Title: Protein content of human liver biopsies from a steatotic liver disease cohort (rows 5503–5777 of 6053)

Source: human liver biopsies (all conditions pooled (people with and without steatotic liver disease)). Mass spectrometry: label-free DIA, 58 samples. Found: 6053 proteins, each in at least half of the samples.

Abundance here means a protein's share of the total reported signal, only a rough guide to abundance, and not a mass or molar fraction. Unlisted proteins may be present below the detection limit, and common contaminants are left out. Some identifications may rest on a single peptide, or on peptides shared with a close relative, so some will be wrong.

Dolichyl pyrophosphate Glc1Man9GlcNAc2 alpha-1,3-glucosyltransferase (ALG8): 4.3 ppm, detected in 39 of 58; FHF complex subunit HOOK-interacting protein 1B (FHIP1B): 4.3 ppm, detected in 55 of 58; Leupaxin (LPXN): 4.3 ppm, detected in 38 of 58; RNA-binding protein 26 (RBM26): 4.3 ppm; H(+)/Cl(-) exchange transporter 3 (CLCN3): 4.3 ppm, detected in 45 of 58; LYR motif-containing protein 1 (LYRM1): 4.3 ppm, detected in 51 of 58; Polycomb complex protein BMI-1 (BMI1): 4.3 ppm, detected in 47 of 58; Crooked neck-like protein 1 (CRNKL1): 4.2 ppm, detected in 54 of 58; Serine/threonine-protein kinase VRK2 (VRK2): 4.2 ppm, detected in 34 of 58; Single Ig IL-1-related receptor (SIGIRR): 4.2 ppm, detected in 36 of 58; Trinucleotide repeat-containing gene 6B protein (TNRC6B): 4.2 ppm, detected in 44 of 58; 60S ribosome subunit biogenesis protein NIP7 homolog (NIP7): 4.2 ppm, detected in 45 of 58; tRNA (guanine(27)-N(2))-dimethyltransferase (TRMT1L): 4.2 ppm, detected in 57 of 58; NEDD4-binding protein 2 (N4BP2): 4.2 ppm, detected in 33 of 58; E3 ubiquitin-protein ligase UBR1 (UBR1): 4.2 ppm, detected in 56 of 58; DNA mismatch repair protein Msh3 (MSH3): 4.2 ppm, detected in 57 of 58; Survival of motor neuron-related-splicing factor 30 (SMNDC1): 4.2 ppm, detected in 48 of 58; Insulin-like growth factor-binding protein 4 (IGFBP4): 4.2 ppm, detected in 49 of 58.
Coiled-coil domain-containing protein 134 (CCDC134): 4.2 ppm, detected in 40 of 58; Methyl-CpG-binding domain protein 1 (MBD1): 4.2 ppm, detected in 37 of 58; PDZ domain-containing protein 8 (PDZD8): 4.2 ppm, detected in 41 of 58; Ecotropic viral integration site 5 protein homolog (EVI5): 4.2 ppm, detected in 54 of 58; Protein kinase C delta type (PRKCD): 4.2 ppm, detected in 47 of 58; Survival motor neuron protein (SMN1): 4.2 ppm, detected in 44 of 58; Prostaglandin G/H synthase 1 (PTGS1): 4.2 ppm, detected in 48 of 58; Costars family protein ABRACL (ABRACL): 4.2 ppm, detected in 56 of 58; Nucleoredoxin (NXN): 4.2 ppm, detected in 45 of 58; ATP-binding cassette sub-family G member 5 (ABCG5): 4.2 ppm, detected in 40 of 58; Replication factor C subunit 3 (RFC3): 4.2 ppm, detected in 56 of 58; RNA demethylase ALKBH5 (ALKBH5): 4.2 ppm, detected in 54 of 58; Leptin receptor gene-related protein (LEPROT): 4.1 ppm, detected in 49 of 58; Proteasome assembly chaperone 4 (PSMG4): 4.1 ppm, detected in 32 of 58; Filamin-binding LIM protein 1 (FBLIM1): 4.1 ppm, detected in 40 of 58; Anaphase-promoting complex subunit 1 (ANAPC1): 4.1 ppm, detected in 29 of 58; U4/U6.U5 small nuclear ribonucleoprotein 27 kDa protein (SNRNP27): 4.1 ppm, detected in 35 of 58; Integrator complex subunit 8 (INTS8): 4.1 ppm, detected in 44 of 58.
Wings apart-like protein homolog (WAPL): 4.1 ppm; Glypican-1 (GPC1): 4.1 ppm, detected in 52 of 58; YTH domain-containing family protein 1 (YTHDF1): 4.1 ppm, detected in 52 of 58; Influenza virus NS1A-binding protein (IVNS1ABP): 4.1 ppm, detected in 35 of 58; Leucine-rich repeat-containing protein 25 (LRRC25): 4.1 ppm, detected in 36 of 58; Hepatocyte growth factor activator serine protease (HGFAC): 4.1 ppm, detected in 35 of 58; Creatine kinase M-type (CKM): 4 ppm, detected in 31 of 58; Phospholipase A2, membrane associated (PLA2G2A): 4 ppm, detected in 46 of 58; Testis-expressed protein 10 (TEX10): 4 ppm, detected in 51 of 58; C-type mannose receptor 2 (MRC2): 4 ppm, detected in 50 of 58; Histone H1.3 (H1-3): 4 ppm, detected in 37 of 58; A-kinase anchor protein 8-like (AKAP8L): 4 ppm, detected in 48 of 58; Constitutive coactivator of peroxisome proliferator-activated receptor gamma (FAM120B): 4 ppm, detected in 54 of 58; Cytoplasmic polyadenylation element-binding protein 2 (CPEB2): 4 ppm, detected in 53 of 58; SRSF protein kinase 1 (SRPK1): 4 ppm, detected in 32 of 58; Disks large-associated protein 4 (DLGAP4): 4 ppm, detected in 55 of 58; Non-lysosomal glucosylceramidase (GBA2): 4 ppm, detected in 50 of 58; Serine/threonine-protein kinase 25 (STK25): 4 ppm, detected in 44 of 58.
3'-5' exoribonuclease HELZ2 (HELZ2): 4 ppm, detected in 49 of 58; Golgin subfamily A member 1 (GOLGA1): 4 ppm, detected in 54 of 58; Tyrosine-protein kinase receptor UFO (AXL): 4 ppm, detected in 31 of 58; SLIT-ROBO Rho GTPase-activating protein 2 (SRGAP2): 3.9 ppm, detected in 41 of 58; Uncharacterized aarF domain-containing protein kinase 5 (ADCK5): 3.9 ppm, detected in 55 of 58; Zinc finger CCCH domain-containing protein 18 (ZC3H18): 3.9 ppm, detected in 54 of 58; Taperin (TPRN): 3.9 ppm, detected in 52 of 58; Coiled-coil and C2 domain-containing protein 1B (CC2D1B): 3.9 ppm, detected in 40 of 58; N-alpha-acetyltransferase 35, NatC auxiliary subunit (NAA35): 3.9 ppm, detected in 49 of 58; Partitioning defective 3 homolog B (PARD3B): 3.9 ppm, detected in 40 of 58; Granzyme A (GZMA): 3.9 ppm, detected in 39 of 58; Merlin (NF2): 3.9 ppm, detected in 42 of 58; DNA-directed RNA polymerase, mitochondrial (POLRMT): 3.9 ppm, detected in 41 of 58; Elastin (ELN): 3.9 ppm, detected in 41 of 58; Serine/threonine-protein kinase SIK2 (SIK2): 3.9 ppm, detected in 37 of 58; [F-actin]-monooxygenase MICAL2 (MICAL2): 3.9 ppm, detected in 37 of 58; E3 ubiquitin-protein ligase RNF113A (RNF113A): 3.9 ppm, detected in 49 of 58; Exosome complex component RRP42 (EXOSC7): 3.9 ppm, detected in 53 of 58.
Rho GTPase-activating protein 18 (ARHGAP18): 3.9 ppm, detected in 45 of 58; DNA excision repair protein ERCC-5 (ERCC5): 3.9 ppm, detected in 55 of 58; tRNA (adenine(58)-N(1))-methyltransferase, mitochondrial (TRMT61B): 3.9 ppm, detected in 55 of 58; Ribosome assembly protein METTL17, mitochondrial (METTL17): 3.9 ppm, detected in 34 of 58; CCR4-NOT transcription complex subunit 11 (CNOT11): 3.9 ppm, detected in 55 of 58; TBC domain-containing protein kinase-like protein (TBCK): 3.9 ppm, detected in 36 of 58; Chromodomain-helicase-DNA-binding protein 1-like (CHD1L): 3.8 ppm, detected in 52 of 58; Vesicle-trafficking protein SEC22a (SEC22A): 3.8 ppm, detected in 36 of 58; DmX-like protein 1 (DMXL1): 3.8 ppm, detected in 47 of 58; E3 ubiquitin-protein transferase MAEA (MAEA): 3.8 ppm, detected in 51 of 58; Polyhomeotic-like protein 3 (PHC3): 3.8 ppm, detected in 39 of 58; Thioredoxin-interacting protein (TXNIP): 3.8 ppm, detected in 44 of 58; Insulin-like growth factor 2 (IGF2): 3.8 ppm, detected in 41 of 58; Dynein light chain Tctex-type 3 (DYNLT3): 3.8 ppm, detected in 53 of 58; 40-kDa huntingtin-associated protein (F8A1): 3.8 ppm, detected in 48 of 58; Cyclin-dependent kinase inhibitor 1B (CDKN1B): 3.8 ppm, detected in 51 of 58; Dedicator of cytokinesis protein 4 (DOCK4): 3.8 ppm, detected in 55 of 58; Endoribonuclease Dicer (DICER1): 3.8 ppm, detected in 43 of 58.
La-related protein 4B (LARP4B): 3.8 ppm, detected in 41 of 58; Beta-1,3-glucosyltransferase (B3GLCT): 3.8 ppm, detected in 45 of 58; Cleavage and polyadenylation specificity factor subunit 4 (CPSF4): 3.8 ppm, detected in 48 of 58; PAX3- and PAX7-binding protein 1 (PAXBP1): 3.8 ppm, detected in 42 of 58; Cyclic AMP-responsive element-binding protein 3-like protein 3 (CREB3L3): 3.8 ppm, detected in 39 of 58; Ras-specific guanine nucleotide-releasing factor RalGPS2 (RALGPS2): 3.8 ppm, detected in 45 of 58; Glycerol-3-phosphate acyltransferase 4 (GPAT4): 3.8 ppm, detected in 37 of 58; Protein LLP homolog (LLPH): 3.8 ppm, detected in 35 of 58; Cullin-associated NEDD8-dissociated protein 2 (CAND2): 3.8 ppm, detected in 41 of 58; Telomeric repeat-binding factor 2-interacting protein 1 (TERF2IP): 3.7 ppm, detected in 52 of 58; Endosomal/lysosomal proton channel TMEM175 (TMEM175): 3.7 ppm, detected in 46 of 58; Mitochondrial ubiquitin ligase activator of NFKB 1 (MUL1): 3.7 ppm, detected in 52 of 58; Leucine-rich repeat and WD repeat-containing protein 1 (LRWD1): 3.7 ppm, detected in 37 of 58; Serine/threonine-protein kinase 38-like (STK38L): 3.7 ppm, detected in 40 of 58; Histone deacetylase complex subunit SAP30L (SAP30L): 3.7 ppm, detected in 32 of 58; MAP/microtubule affinity-regulating kinase 3 (MARK3): 3.7 ppm, detected in 46 of 58; General transcription factor 3C polypeptide 5 (GTF3C5): 3.7 ppm, detected in 45 of 58; Anaphase-promoting complex subunit 7 (ANAPC7): 3.7 ppm, detected in 50 of 58.
Zinc finger ZZ-type and EF-hand domain-containing protein 1 (ZZEF1): 3.7 ppm; Protein kinase C zeta type (PRKCZ): 3.7 ppm, detected in 44 of 58; Ras and Rab interactor 3 (RIN3): 3.7 ppm, detected in 55 of 58; Band 4.1-like protein 4B (EPB41L4B): 3.7 ppm, detected in 47 of 58; Tyrosine-protein phosphatase non-receptor type 3 (PTPN3): 3.7 ppm, detected in 42 of 58; Serine/threonine-protein kinase MARK2 (MARK2): 3.7 ppm, detected in 45 of 58; Multimerin-1 (MMRN1): 3.7 ppm, detected in 43 of 58; Histone H2A type 1-C (H2AC6): 3.7 ppm, detected in 29 of 58; Tetraspanin-14 (TSPAN14): 3.7 ppm, detected in 57 of 58; Sodium/hydrogen exchanger 9 (SLC9A9): 3.6 ppm, detected in 47 of 58; Protein PRRC2B (PRRC2B): 3.6 ppm, detected in 56 of 58; Replication termination factor 2 (RTF2): 3.6 ppm, detected in 50 of 58; Myotubularin-related protein 9 (MTMR9): 3.6 ppm, detected in 52 of 58; Intron Large complex component GCFC2 (GCFC2): 3.6 ppm, detected in 50 of 58; Alpha/beta hydrolase domain-containing protein 17B (ABHD17B): 3.6 ppm, detected in 40 of 58; Ashwin (C2orf49): 3.6 ppm, detected in 39 of 58; Abasic site processing protein HMCES (HMCES): 3.6 ppm, detected in 55 of 58; Upstream stimulatory factor 1 (USF1): 3.6 ppm, detected in 32 of 58.
Exocyst complex component 6 (EXOC6): 3.6 ppm, detected in 57 of 58; TRAF family member-associated NF-kappa-B activator (TANK): 3.6 ppm, detected in 52 of 58; Transformation/transcription domain-associated protein (TRRAP): 3.6 ppm, detected in 35 of 58; Ribonucleoside-diphosphate reductase subunit M2 B (RRM2B): 3.6 ppm, detected in 48 of 58; Interferon regulatory factor 9 (IRF9): 3.5 ppm, detected in 39 of 58; Coagulation factor XIII B chain (F13B): 3.5 ppm, detected in 46 of 58; Drebrin (DBN1): 3.5 ppm, detected in 54 of 58; EMILIN-2 (EMILIN2): 3.5 ppm, detected in 37 of 58; Olfactomedin-like protein 3 (OLFML3): 3.5 ppm, detected in 48 of 58; DNA polymerase beta (POLB): 3.5 ppm, detected in 49 of 58; Ribosome biogenesis protein BMS1 homolog (BMS1): 3.5 ppm, detected in 55 of 58; Glucoside xylosyltransferase 1 (GXYLT1): 3.5 ppm, detected in 52 of 58; Cathepsin L2 (CTSV): 3.5 ppm, detected in 29 of 58; Transcription elongation factor A protein-like 5 (TCEAL5/TCEAL3): 3.5 ppm, detected in 41 of 58; Nischarin (NISCH): 3.5 ppm, detected in 55 of 58; Neurofibromin (NF1): 3.5 ppm, detected in 50 of 58; Integrator complex subunit 14 (INTS14): 3.5 ppm, detected in 40 of 58; Protein transport protein Sec61 subunit gamma (SEC61G): 3.5 ppm, detected in 33 of 58.
Cytochrome P450 2S1 (CYP2S1): 3.5 ppm, detected in 50 of 58; Protein yippee-like 5 (YPEL5): 3.5 ppm, detected in 44 of 58; Disintegrin and metalloproteinase domain-containing protein 17 (ADAM17): 3.5 ppm, detected in 40 of 58; Cytochrome c oxidase assembly protein COX14 (COX14): 3.5 ppm, detected in 32 of 58; Periphilin-1 (PPHLN1): 3.5 ppm, detected in 40 of 58; Rho GTPase-activating protein 12 (ARHGAP12): 3.5 ppm, detected in 54 of 58; GDNF family receptor alpha-1 (GFRA1): 3.4 ppm, detected in 49 of 58; Thyroid receptor-interacting protein 11 (TRIP11): 3.4 ppm; Pseudouridylate synthase 7 homolog (PUS7): 3.4 ppm, detected in 36 of 58; Cyclic GMP-AMP phosphodiesterase SMPDL3A (SMPDL3A): 3.4 ppm, detected in 45 of 58; Dehydrogenase/reductase SDR family member 13 (DHRS13): 3.4 ppm, detected in 45 of 58; Deoxyhypusine hydroxylase (DOHH): 3.4 ppm, detected in 42 of 58; Mitochondrial import inner membrane translocase subunit Tim29 (TIMM29): 3.4 ppm, detected in 43 of 58; Mitochondrial mRNA pseudouridine synthase RPUSD3 (RPUSD3): 3.4 ppm, detected in 43 of 58; DnaJ homolog subfamily C member 16 (DNAJC16): 3.4 ppm, detected in 39 of 58; Phosphorylated adapter RNA export protein (PHAX): 3.4 ppm, detected in 56 of 58; Three-prime repair exonuclease 1 (TREX1): 3.4 ppm, detected in 37 of 58; Kinesin-like protein KIF13A (KIF13A): 3.4 ppm, detected in 39 of 58.
CCAAT/enhancer-binding protein zeta (CEBPZ): 3.4 ppm, detected in 55 of 58; Matrilin-2 (MATN2): 3.4 ppm, detected in 33 of 58; CDKN2A-interacting protein (CDKN2AIP): 3.4 ppm; HLA class II histocompatibility antigen, DQ alpha 1 chain (HLA-DQA1): 3.4 ppm, detected in 40 of 58; Carboxy-terminal domain RNA polymerase II polypeptide A small phosphatase 1 (CTDSP1): 3.4 ppm, detected in 39 of 58; Tyrosine-protein phosphatase non-receptor type 12 (PTPN12): 3.4 ppm, detected in 52 of 58; Cell growth-regulating nucleolar protein (LYAR): 3.3 ppm, detected in 53 of 58; Protein AATF (AATF): 3.3 ppm, detected in 43 of 58; mRNA-capping enzyme (RNGTT): 3.3 ppm, detected in 29 of 58; Uncharacterized protein C1orf50 (C1orf50): 3.3 ppm, detected in 52 of 58; Pumilio homolog 3 (PUM3): 3.3 ppm, detected in 36 of 58; Mitochondrial inner membrane protein Mpv17 (MPV17): 3.3 ppm, detected in 45 of 58; Zinc finger protein 800 (ZNF800): 3.3 ppm, detected in 35 of 58; cAMP-dependent protein kinase type I-beta regulatory subunit (PRKAR1B): 3.3 ppm, detected in 53 of 58; Small integral membrane protein 12 (SMIM12): 3.3 ppm, detected in 40 of 58; Transcriptional regulator QRICH1 (QRICH1): 3.3 ppm, detected in 45 of 58; Succinate dehydrogenase assembly factor 2, mitochondrial (SDHAF2): 3.3 ppm, detected in 48 of 58; UPF0449 protein C19orf25 (C19orf25): 3.3 ppm, detected in 34 of 58.
Disco-interacting protein 2 homolog A (DIP2A): 3.3 ppm, detected in 32 of 58; Ubiquitin-conjugating enzyme E2 G1 (UBE2G1): 3.3 ppm, detected in 39 of 58; Centrosomal protein of 170 kDa protein B (CEP170B): 3.3 ppm, detected in 38 of 58; Phospholipase ABHD3 (ABHD3): 3.3 ppm, detected in 39 of 58; RNA-binding protein with multiple splicing (RBPMS): 3.3 ppm, detected in 48 of 58; Immunoglobulin kappa variable 1-5 (IGKV1-5): 3.3 ppm, detected in 30 of 58; DNA-binding protein REPIN1 (REPIN1): 3.2 ppm, detected in 50 of 58; CBP80/20-dependent translation initiation factor (CTIF): 3.2 ppm, detected in 33 of 58; Eukaryotic translation initiation factor 4E type 2 (EIF4E2): 3.2 ppm, detected in 47 of 58; Cysteine protease ATG4A (ATG4A): 3.2 ppm, detected in 53 of 58; Hereditary hemochromatosis protein (HFE): 3.2 ppm, detected in 35 of 58; Kinesin-like protein KIF21A (KIF21A): 3.2 ppm, detected in 57 of 58; Tyrosine-protein kinase SYK (SYK): 3.2 ppm, detected in 41 of 58; Platelet glycoprotein Ib alpha chain (GP1BA): 3.2 ppm, detected in 36 of 58; Butyrophilin subfamily 2 member A1 (BTN2A1): 3.2 ppm, detected in 41 of 58; Myelin protein zero-like protein 1 (MPZL1): 3.2 ppm, detected in 49 of 58; CCR4-NOT transcription complex subunit 10 (CNOT10): 3.2 ppm, detected in 46 of 58; PHD and RING finger domain-containing protein 1 (PHRF1): 3.2 ppm, detected in 41 of 58.
Probable ATP-dependent RNA helicase DDX28 (DDX28): 3.2 ppm, detected in 43 of 58; ER lumen protein-retaining receptor 1 (KDELR1/KDELR2): 3.2 ppm, detected in 33 of 58; Steroid receptor RNA activator 1 (SRA1): 3.2 ppm, detected in 41 of 58; GTPase Era, mitochondrial (ERAL1): 3.2 ppm, detected in 33 of 58; DDB1- and CUL4-associated factor 13 (DCAF13): 3.2 ppm, detected in 43 of 58; DnaJ homolog subfamily C member 17 (DNAJC17): 3.2 ppm, detected in 42 of 58; Vasoactive intestinal polypeptide receptor 1 (VIPR1): 3.2 ppm, detected in 47 of 58; Nibrin (NBN): 3.2 ppm, detected in 56 of 58; Coilin (COIL): 3.2 ppm, detected in 55 of 58; Protein AAR2 homolog (AAR2): 3.2 ppm, detected in 34 of 58; Ankyrin repeat domain-containing protein 13A (ANKRD13A): 3.2 ppm, detected in 42 of 58; Sentrin-specific protease 8 (SENP8): 3.2 ppm, detected in 31 of 58; E3 ubiquitin-protein ligase ZNF598 (ZNF598): 3.2 ppm; EEF1A lysine methyltransferase 2 (EEF1AKMT2): 3.2 ppm, detected in 32 of 58; DGAT1/2-independent enzyme synthesizing storage lipids (TMEM68): 3.1 ppm, detected in 31 of 58; E3 ubiquitin-protein ligase NHLRC1 (NHLRC1): 3.1 ppm, detected in 42 of 58; TGF-beta-activated kinase 1 and MAP3K7-binding protein 2 (TAB2): 3.1 ppm, detected in 45 of 58; Reversion-inducing cysteine-rich protein with Kazal motifs (RECK): 3.1 ppm, detected in 34 of 58.
Rho GTPase-activating protein 5 (ARHGAP5): 3.1 ppm, detected in 54 of 58; U5 small nuclear ribonucleoprotein TSSC4 (TSSC4): 3.1 ppm, detected in 38 of 58; Scavenger receptor class F member 1 (SCARF1): 3.1 ppm, detected in 42 of 58; HLA class II histocompatibility antigen, DM alpha chain (HLA-DMA): 3.1 ppm, detected in 30 of 58; Phosphatidylinositol-3,5-bisphosphate 3-phosphatase MTMR14 (MTMR14): 3.1 ppm, detected in 51 of 58; Bridge-like lipid transfer protein family member 3B (BLTP3B): 3.1 ppm, detected in 54 of 58; KIF-binding protein (KIFBP): 3.1 ppm, detected in 45 of 58; DNA replication licensing factor MCM7 (MCM7): 3.1 ppm, detected in 33 of 58; A-kinase anchor protein 8 (AKAP8): 3.1 ppm, detected in 55 of 58; Serine/threonine-protein kinase Nek6 (NEK6): 3.1 ppm, detected in 36 of 58; Nuclear receptor 2C2-associated protein (NR2C2AP): 3.1 ppm, detected in 37 of 58; AP-1 complex subunit gamma-like 2 (AP1G2): 3 ppm, detected in 41 of 58; Negative elongation factor E (NELFE): 3 ppm, detected in 45 of 58; Vam6/Vps39-like protein (VPS39): 3 ppm, detected in 44 of 58; Protein mono-ADP-ribosyltransferase PARP16 (PARP16): 3 ppm, detected in 45 of 58; 2-oxoglutarate and iron-dependent oxygenase domain-containing protein 3 (OGFOD3): 3 ppm, detected in 31 of 58; CMRF35-like molecule 8 (CD300A): 3 ppm, detected in 49 of 58; Inner nuclear membrane protein Man1 (LEMD3): 3 ppm, detected in 57 of 58.
Mediator of RNA polymerase II transcription subunit 1 (MED1): 3 ppm, detected in 42 of 58; Structural maintenance of chromosomes flexible hinge domain-containing protein 1 (SMCHD1): 3 ppm, detected in 45 of 58; ADP-ribosylation factor-like protein 15 (ARL15): 3 ppm, detected in 56 of 58; Protein cornichon homolog 1 (CNIH1): 2.9 ppm, detected in 29 of 58; Very long chain fatty acid elongase 2 (ELOVL2): 2.9 ppm, detected in 36 of 58; G protein-coupled receptor kinase 6 (GRK6): 2.9 ppm, detected in 44 of 58; Cadherin-13 (CDH13): 2.9 ppm, detected in 36 of 58; Glutathione hydrolase 7 (GGT7): 2.9 ppm, detected in 49 of 58; THO complex subunit 5 (THOC5): 2.9 ppm, detected in 42 of 58; WAS protein family homolog 6 (WASH6P): 2.9 ppm, detected in 39 of 58; Protein phosphatase Mn(2+)-dependent 1K (PPM1K): 2.9 ppm, detected in 34 of 58; Phosphatidylinositol 4-phosphate 5-kinase type-1 alpha (PIP5K1A): 2.9 ppm, detected in 41 of 58; Pogo transposable element with ZNF domain (POGZ): 2.9 ppm, detected in 47 of 58; U6 snRNA-associated Sm-like protein LSm1 (LSM1): 2.9 ppm, detected in 40 of 58; Protein KRI1 homolog (KRI1): 2.9 ppm, detected in 35 of 58; Activating transcription factor 7-interacting protein 1 (ATF7IP): 2.9 ppm, detected in 43 of 58; MIF4G domain-containing protein (MIF4GD): 2.9 ppm, detected in 32 of 58; Perforin-1 (PRF1): 2.9 ppm, detected in 37 of 58.
Cytochrome P450 1A1 (CYP1A1): 2.9 ppm, detected in 30 of 58; Regulator of nonsense transcripts 3B (UPF3B): 2.8 ppm, detected in 54 of 58; Protein ILRUN (ILRUN): 2.8 ppm, detected in 33 of 58; Solute carrier family 2, facilitated glucose transporter member 8 (SLC2A8): 2.8 ppm, detected in 37 of 58; Cysteine-rich secretory protein 3 (CRISP3): 2.8 ppm, detected in 41 of 58; Transmembrane protein 143 (TMEM143): 2.8 ppm, detected in 50 of 58; Polyphosphoinositide phosphatase (FIG4): 2.8 ppm, detected in 45 of 58; Phospholipase A and acyltransferase 3 (PLAAT3): 2.8 ppm, detected in 32 of 58; Ubiquitin thioesterase OTU1 (YOD1): 2.8 ppm, detected in 31 of 58; Cyclin-K (CCNK): 2.8 ppm, detected in 39 of 58; ADP-ribosylation factor-binding protein GGA2 (GGA2): 2.7 ppm, detected in 33 of 58; Cysteine protease ATG4B (ATG4B): 2.7 ppm, detected in 39 of 58; AP-4 complex subunit sigma-1 (AP4S1): 2.7 ppm, detected in 54 of 58; Nucleoporin NDC1 (NDC1): 2.7 ppm, detected in 39 of 58; P2X purinoceptor 4 (P2RX4): 2.7 ppm, detected in 49 of 58; Phosphatidylinositol 4,5-bisphosphate 3-kinase catalytic subunit alpha isoform (PIK3CA): 2.7 ppm, detected in 43 of 58; Major facilitator superfamily domain-containing protein 9 (MFSD9): 2.7 ppm, detected in 49 of 58; GPI ethanolamine phosphate transferase 2, catalytic subunit (PIGG): 2.7 ppm, detected in 40 of 58.
Membrane-associated phosphatidylinositol transfer protein 1 (PITPNM1): 2.7 ppm, detected in 40 of 58; E3 ubiquitin-protein ligase TRIM38 (TRIM38): 2.7 ppm, detected in 44 of 58; UPF0688 protein C1orf174 (C1orf174): 2.7 ppm, detected in 53 of 58; DNA dC->dU-editing enzyme APOBEC-3C (APOBEC3C): 2.7 ppm, detected in 34 of 58; Protein phosphatase 1 regulatory subunit 12B (PPP1R12B): 2.7 ppm, detected in 44 of 58.